## MYH4 Myosin-4, Homo sapiens

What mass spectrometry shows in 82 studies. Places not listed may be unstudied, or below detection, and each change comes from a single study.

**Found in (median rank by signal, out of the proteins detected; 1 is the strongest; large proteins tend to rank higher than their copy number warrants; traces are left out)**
  tonsil — #57 of 2200 (1 study)
  skeletal muscle — #63 of 2100 (11 studies, middle half 37 to 110)
  appendix — #78 of 2000 (1 study)
  articular cartilage — #130 of 3800 (2 studies, 54 to 200)
  muscle-tendon tissue — #130 of 3000 (1 study)
  soleus muscle — #190 of 4700 (2 studies, 180 to 200)
  type 1 skeletal muscle fibers — #130 of 1900 (1 study)
  skeletal muscle fibers — #150 of 2300 (6 studies, 53 to 800)
  anus — #160 of 2600 (1 study)
  SW1463 cells — #380 of 8600 (1 study)
  skeletal muscle interstitial fluid — #170 of 380 (1 study)
  left atrial appendage — #420 of 2200 (1 study)
  B cells — #410 of 2000 (1 study)
  naive B cells — #400 of 1800 (1 study)
  heart — #640 of 4200 (3 studies, 560 to 910)
  stool — #200 of 370 (1 study)
  nucleus pulposus — #290 of 830 (1 study)
  feces (microbial community with Homo sapiens) — #310 of 820 (3 studies, 62 to 460)
  seminal vesicle — #510 of 1800 (1 study)
  HBEC3-KT cells — #830 of 4600 (1 study)
  Ewing sarcoma xenograft tumors (Homo sapiens with Mus musculus) — #950 of 5600 (1 study)
  interventricular septum — #1000 of 5400 (1 study)
  stem cell-derived cardiomyocyte aggregates — #900 of 4000 (1 study)
  iPSC-derived cardiac cells — #1200 of 6800 (1 study)
  cardiac organoids — #1200 of 6600 (1 study)
  right atrium — #1100 of 5200 (2 studies, 810 to 1400)
  NP/inner annulus fibrosus — #490 of 990 (1 study)
  thyroid — #840 of 2000 (2 studies, 470 to 1200)
  outer annulus fibrosus — #730 of 1500 (1 study)
  inner annulus fibrosus — #650 of 970 (1 study)
  heart left ventricle — #1800 of 5500 (3 studies, 530 to 3300)
  monocytes — #1300 of 2300 (1 study)
  lymph node — #1300 of 2000 (1 study)
  left ventricle — #2200 of 5300 (4 studies, 310 to 3200)
  iPSC-derived cardiomyocytes — #2900 of 8800 (2 studies, 2700 to 3200)
  iPSC-derived cardioids — #2200 of 4600 (1 study)
  myotubes — #1600 of 2500 (1 study)
  mitral valve — #1800 of 3000 (1 study)
  oral squamous cell carcinoma — #2400 of 4600 (1 study)
  hCMEC/D3 cells — #2000 of 3200 (1 study)
  skull — #2600 of 5100 (1 study)
  pancreatic ductal adenocarcinoma xenograft (Homo sapiens with Mus musculus) — #1900 of 2800 (1 study)
  thoracic aorta — #3200 of 6800 (1 study)
  SEM cells — #3500 of 8100 (1 study)
  pancreatic stroma — #3500 of 5300 (1 study)
  SH-SY5Y cells — #4000 of 6500 (2 studies, 1400 to 6500)
  vertebra bone marrow — #3700 of 5400 (1 study)
  OCI-Ly1 cells — #4400 of 7900 (1 study)
  PSN1 cells — #4700 of 8900 (1 study)
  mesenchymal stem cells — #4500 of 6800 (1 study)
  Merkel cell carcinoma xenograft tumor (Homo sapiens with Mus musculus) — #6800 of 11000 (1 study)

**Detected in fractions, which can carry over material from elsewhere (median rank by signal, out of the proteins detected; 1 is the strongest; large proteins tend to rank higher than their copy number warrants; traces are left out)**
  skeletal muscle, mitochondria-enriched fraction — #36 of 1100 (1 study)
  prefrontal cortex, small extracellular vesicles — #62 of 440 (1 study)
  frontal cortex, sarkosyl-insoluble fraction — #110 of 720 (1 study)
  PLB-985 cells, extracellular vesicles (Homo sapiens with Aspergillus fumigatus) — #170 of 1500 (1 study)
  subventricular zone, extracellular matrix — #200 of 700 (1 study)
  liver, RIPA-insoluble fraction — #430 of 1600 (1 study)
  A549 cells, late endosomes (Homo sapiens with Influenza A virus) — #1000 of 7200 (1 study)

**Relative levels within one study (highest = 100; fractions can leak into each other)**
  fractions of MDA-MB-231 cells: large extracellular vesicles 100, motile vesicles 54, blebbisomes 44, small extracellular vesicles 2

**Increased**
  day 60 vs day 5 of maturation, wild type — human iPSC-derived cardiomyocytes — quantified only in WT day 60 flat (n=3)
  day 60 vs day 5 of maturation, cTnC D65A mutant — human iPSC-derived cardiomyocytes — 23× (n=3)
  day 14 of neuronal differentiation vs undifferentiated iPSCs — human KOLF2.1J iPSCs differentiated into neurons in culture — 2.2× (n=5)
  day 21 of neuronal differentiation vs undifferentiated iPSCs — human KOLF2.1J iPSCs differentiated into neurons in culture — 2.2× (n=5)
  day 28 of neuronal differentiation vs undifferentiated iPSCs — human KOLF2.1J iPSCs differentiated into neurons in culture — 2.5× (n=5)
  day 10 vs day 1 of differentiation, without IGF1 — primary human myotubes differentiated in culture from skeletal muscle myoblasts in serum-free medium — 4.3× (n=4)

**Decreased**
  IGF1 supplementation vs none, day 8 of differentiation — primary human myotubes differentiated in culture from skeletal muscle myoblasts in serum-free medium — 1.8× (n=4)
  IGF1 supplementation vs none, day 9 of differentiation — primary human myotubes differentiated in culture from skeletal muscle myoblasts in serum-free medium — 1.7× (n=4)
  IGF1 supplementation vs none, day 10 of differentiation — primary human myotubes differentiated in culture from skeletal muscle myoblasts in serum-free medium — 1.8× (n=4)
  long-term endurance training vs untrained, in men — vastus lateralis skeletal muscle of adult men — 1.3× (n=9)
  SW620 vs SW480 cells — human SW620 colorectal adenocarcinoma cells vs human SW480 colorectal adenocarcinoma cells — 1.6× (n=3)

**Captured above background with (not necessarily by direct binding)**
  anti-TBC1D4 pull-down (basal) vs control IgG — anti-TBC1D4 immunoprecipitates from human skeletal muscle — 7.5× (n=4)
  anti-TBC1D4 pull-down (insulin-stimulated) vs control IgG — anti-TBC1D4 immunoprecipitates from human skeletal muscle — 10× (n=4)

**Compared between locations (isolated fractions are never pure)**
  late vs early endosomes, infected without amphotericin B — Homo sapiens A549 cells — 3× higher (n=3)
  MoVes vs small EVs — extracellular vesicles from human MDA-MB-231 breast cancer cells — 28× higher (n=3)
  monocytes vs CD8+ T cells — Homo sapiens — 3.6× lower (n=4)
  type II vs type I fibers, before training — Homo sapiens skeletal muscle — 9.3× higher (n=12)
  type II vs type I fibers, before training — Homo sapiens skeletal muscle — 11× higher (n=12)
  fast-twitch vs slow-twitch fibers, before training — Homo sapiens skeletal muscle fibers — 7.6× higher (n=5)

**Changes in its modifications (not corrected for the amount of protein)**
  Y820 phosphotyrosine (Q9Y623): ETC-159 (56 h) vs vehicle — orthotopic xenograft tumours of human HPAF-II pancreatic cancer cells in NSG mice — quantified only in vehicle (n=5)